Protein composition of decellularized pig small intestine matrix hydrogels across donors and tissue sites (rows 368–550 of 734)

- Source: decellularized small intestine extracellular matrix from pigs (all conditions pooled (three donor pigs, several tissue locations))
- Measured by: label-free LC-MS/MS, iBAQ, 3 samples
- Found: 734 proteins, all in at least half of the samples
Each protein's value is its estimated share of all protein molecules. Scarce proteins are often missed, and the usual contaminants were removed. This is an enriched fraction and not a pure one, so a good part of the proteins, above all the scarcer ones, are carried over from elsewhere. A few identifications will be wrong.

FUBP1 (Uncharacterized protein): 120 ppm; LRRC17 (Uncharacterized protein): 120 ppm; SEC13 (GATOR complex protein SEC13): 120 ppm; VCP (Transitional endoplasmic reticulum ATPase): 110 ppm; CAPNS1 (Calpain small subunit 1): 110 ppm; SAR1A (Small COPII coat GTPase SAR1A): 110 ppm; SGTA (Uncharacterized protein): 110 ppm; DHX9 (RNA helicase): 110 ppm; DRAP1 (CBFD_NFYB_HMF domain-containing protein): 110 ppm; VDAC2 (Non-selective voltage-gated ion channel VDAC2): 110 ppm; FABP6 (Gastrotropin): 110 ppm; YWHAG (Uncharacterized protein): 110 ppm; HSPA4 (Heat shock 70 kDa protein 4): 110 ppm; MCRIP1 (Uncharacterized protein): 110 ppm; GSDMD (Gasdermin-D): 110 ppm.
ARPC2 (Arp2/3 complex 34 kDa subunit): 110 ppm; KHSRP (Uncharacterized protein): 110 ppm; LOC100739080 (Peptidase S1 domain-containing protein): 100 ppm; MAT2A (S-adenosylmethionine synthase): 100 ppm; SH3GLB1 (Endophilin-B1): 100 ppm; PTGES3 (CS domain-containing protein): 100 ppm; SND1 (Staphylococcal nuclease domain-containing protein): 100 ppm; OLFM4 (Olfactomedin 4): 100 ppm; ELOB (Ubiquitin-like domain-containing protein): 99 ppm; ARPC5 (Actin-related protein 2/3 complex subunit 5): 99 ppm; EIF3L (Eukaryotic translation initiation factor 3 subunit L): 99 ppm; DCLK1 (Serine/threonine-protein kinase DCLK1 isoform X2): 98 ppm; A0A5G2RIM4 (Tubulin beta chain): 98 ppm; SNRPB (Small nuclear ribonucleoprotein-associated protein): 98 ppm; TIA1 (Uncharacterized protein): 97 ppm.
EIF4E (Uncharacterized protein): 97 ppm; APOE (Apolipoprotein E): 95 ppm, found in 2 of 3; KHDRBS1 (Uncharacterized protein): 94 ppm; EGFL7 (Epidermal growth factor-like protein 7): 94 ppm; SRPX (Uncharacterized protein): 92 ppm; CTRC (Uncharacterized protein): 92 ppm; EZR (FERM domain-containing protein): 91 ppm; MATR3 (Uncharacterized protein): 91 ppm; CRKL (Uncharacterized protein): 90 ppm; DCXR (L-xylulose reductase isoform 1): 90 ppm; FGD4 (Dynamin-1-like protein): 89 ppm; U2AF2 (U2 snRNP auxiliary factor large subunit): 89 ppm; UBE2I (UBC core domain-containing protein): 89 ppm; ACLY (ATP-citrate synthase): 89 ppm; SMAP2 (Uncharacterized protein): 89 ppm.
DNM2 (Dynamin GTPase): 89 ppm; EIF2S3 (Protein-synthesizing GTPase): 89 ppm; RPL3 (60S ribosomal protein L3): 88 ppm; SNTB2 (Uncharacterized protein): 88 ppm; NONO (Non-POU domain containing octamer binding): 87 ppm; LAMB3 (Uncharacterized protein): 87 ppm; TUBB6 (Tubulin beta chain): 86 ppm; PURA (Purine rich element binding protein A): 86 ppm; PDAP1 (PP28 domain-containing protein): 83 ppm; PTX3 (Pentraxin-3): 82 ppm; SNX2 (Sorting nexin-2): 82 ppm; SEC24C (Uncharacterized protein): 82 ppm; AEBP1 (F5/8 type C domain-containing protein): 80 ppm; DNAJC8 (DnaJ homolog subfamily C member 8): 79 ppm, found in 2 of 3; UPF1 (Uncharacterized protein): 78 ppm.
RBM39 (Uncharacterized protein): 78 ppm; CPNE3 (Uncharacterized protein): 78 ppm; EPS8L2 (SH3 domain-containing protein): 77 ppm; TKT (Transket_pyr domain-containing protein): 76 ppm; DNM1 (Dynamin GTPase): 76 ppm, found in 2 of 3; SYNCRIP (Uncharacterized protein): 75 ppm; HNRNPL (Uncharacterized protein): 75 ppm; LAMC2 (Laminin subunit gamma-2 isoform a): 74 ppm; RTRAF (RNA transcription, translation and transport factor protein): 74 ppm; NECAP2 (DUF1681 domain-containing protein): 74 ppm; C1QB (C1q domain-containing protein): 73 ppm; RAB2A (Uncharacterized protein): 73 ppm; P02554 (Tubulin beta chain): 72 ppm; RHOG (Rho-related GTP-binding protein RhoG): 72 ppm; CAMK2G (Calcium/calmodulin-dependent protein kinase): 72 ppm.
NAGK (GlcNAc kinase): 71 ppm; BTF3 (Transcription factor BTF3): 71 ppm, found in 2 of 3; RPS7 (40S ribosomal protein S7): 70 ppm; CAPG (Uncharacterized protein): 70 ppm; CAPN1 (Calpain-1 catalytic subunit): 70 ppm; PYGL (Alpha-1,4 glucan phosphorylase): 70 ppm; ITIH5 (Uncharacterized protein): 69 ppm; RCN1 (Reticulocalbin-1): 69 ppm; DNAJB1 (DnaJ_C domain-containing protein): 68 ppm; APBB1IP (Uncharacterized protein): 68 ppm; EEF1G (Elongation factor 1-gamma): 68 ppm; PHB (Prohibitin): 67 ppm; SRPX2 (Sushi repeat-containing protein SRPX2): 67 ppm; HCLS1 (SH3 domain-containing protein): 66 ppm; VCAN (Uncharacterized protein): 66 ppm.
SEPTIN4 (Septin 4): 66 ppm; PTPN6 (Protein-tyrosine-phosphatase): 65 ppm; CSNK1A1 (Casein kinase I isoform alpha): 65 ppm; PDLIM5 (Uncharacterized protein): 65 ppm; BAG2 (BAG domain-containing protein): 64 ppm; VPS4B (Vesicle-fusing ATPase): 64 ppm; RBBP4 (Histone-binding protein RBBP4): 64 ppm; PDLIM1 (PDZ domain-containing protein): 64 ppm; SMTN (Calponin-homology (CH) domain-containing protein): 63 ppm; HMCN2 (Uncharacterized protein): 61 ppm; SELENBP1 (Uncharacterized protein): 61 ppm; LAMA3 (Uncharacterized protein): 60 ppm; RBM14 (RNA-binding protein 14 isoform 1): 60 ppm; ARHGAP45 (Minor histocompatibility protein HA-1 isoform X3): 60 ppm; CNP (2,3-cyclic-nucleotide 3-phosphodiesterase): 60 ppm.
TUFM (Elongation factor Tu): 59 ppm; LGALS1 (Galectin-1): 59 ppm; QSOX1 (Sulfhydryl oxidase): 59 ppm; AOC1 (Diamine oxidase [copper-containing]): 59 ppm; IL16 (Pro-interleukin-16): 59 ppm; SERPINF2 (SERPIN domain-containing protein): 58 ppm; CAPRIN1 (Uncharacterized protein): 58 ppm; CAB39 (Uncharacterized protein): 58 ppm; DNAJA1 (DnaJ homolog subfamily A member 1 isoform 1): 56 ppm; PAFAH1B3 (Platelet-activating factor acetylhydrolase IB subunit gamma): 55 ppm; NUDT21 (Cleavage and polyadenylation specificity factor subunit 5): 55 ppm; EMID1 (EMI domain-containing protein 1 isoform X3): 55 ppm; SNX27 (Uncharacterized protein): 55 ppm; PPP1R7 (Uncharacterized protein): 54 ppm; MBNL1 (Uncharacterized protein): 54 ppm.
TCP1 (Uncharacterized protein): 54 ppm; CCT3 (T-complex protein 1 subunit gamma): 53 ppm; GRAP2 (GRB2-related adapter protein 2 isoform 1): 53 ppm; MCOLN2 (PKD_channel domain-containing protein): 52 ppm; Jup (Junction plakoglobin): 52 ppm; BIN2 (BAR domain-containing protein): 52 ppm; CRP (C-reactive protein): 52 ppm; LOC110257935 (Uncharacterized protein): 52 ppm; SNX6 (Vps5 domain-containing protein): 51 ppm; ITGB1 (Integrin beta-1): 51 ppm; SLC25A4 (Uncharacterized protein): 51 ppm; WAS (Uncharacterized protein): 51 ppm; TPPP (Uncharacterized protein): 50 ppm; AHNAK (Uncharacterized protein): 50 ppm; ASRGL1 (Asparaginase-like protein 1): 50 ppm.
UBQLN1 (Ubiquitin-like domain-containing protein): 50 ppm; MFAP2 (ShKT domain-containing protein): 49 ppm, found in 2 of 3; API5 (Uncharacterized protein): 49 ppm; HSP90AB1 (HATPase_c domain-containing protein): 49 ppm; PPP1CA (Serine/threonine-protein phosphatase): 49 ppm; SFXN3 (Sidoreflexin): 49 ppm; LIMS1 (LIM and senescent cell antigen-like-containing domain protein): 48 ppm; SWAP70 (PH domain-containing protein): 48 ppm; PTK2 (Non-specific protein-tyrosine kinase): 47 ppm; RELA (RHD domain-containing protein): 47 ppm; EIF4G2 (Uncharacterized protein): 47 ppm; KCNAB2 (K(+) channel subunit beta-2): 46 ppm; ERP44 (Thioredoxin domain-containing protein): 46 ppm; MPP1 (55 kDa erythrocyte membrane protein): 46 ppm; RPS6KA1 (Ribosomal protein S6 kinase): 46 ppm.
EHD4 (EH domain-containing protein 4): 46 ppm; GFPT1 (Glutamine--fructose-6-phosphate transaminase (isomerizing)): 45 ppm; SYK (Tyrosine-protein kinase SYK): 45 ppm; THBS4 (Uncharacterized protein): 44 ppm; U2AF1 (Splicing factor U2AF 35 kDa subunit): 44 ppm; HNRNPUL1 (B30.2/SPRY domain-containing protein): 44 ppm; PXN (Paxillin): 44 ppm; PCOLCE (Procollagen C-endopeptidase enhancer 1): 44 ppm; SNX9 (Sorting nexin): 43 ppm; SNRNP70 (U1 small nuclear ribonucleoprotein 70 kDa): 43 ppm; SRI (Uncharacterized protein): 43 ppm; GLO1 (Lactoylglutathione lyase): 42 ppm; NT5C2 (Uncharacterized protein): 42 ppm; PABPC4 (Polyadenylate-binding protein): 42 ppm; HNRNPM (Uncharacterized protein): 42 ppm.
AK3 (Nucleoside-diphosphate kinase): 42 ppm; CDNF (Uncharacterized protein): 41 ppm; SLC34A2 (Na(+)-dependent phosphate cotransporter 2B): 41 ppm; SPR (Sepiapterin reductase): 40 ppm; NCF1 (Uncharacterized protein): 40 ppm; TES (Testin): 39 ppm; PAFAH1B2 (SGNH_hydro domain-containing protein): 38 ppm; PRXL2A (Uncharacterized protein): 38 ppm; FBN2 (Uncharacterized protein): 38 ppm; LUC7L2 (Uncharacterized protein): 38 ppm; SEPTIN10 (Septin-type G domain-containing protein): 38 ppm; OLA1 (Obg-like ATPase 1): 38 ppm; IGBP1 (Uncharacterized protein): 37 ppm; G3BP1 (Uncharacterized protein): 37 ppm; PFKP (ATP-dependent 6-phosphofructokinase): 36 ppm.
FERMT2 (PH domain-containing protein): 36 ppm; TWF1 (Uncharacterized protein): 36 ppm; AHSA1 (Aha1_N domain-containing protein): 36 ppm.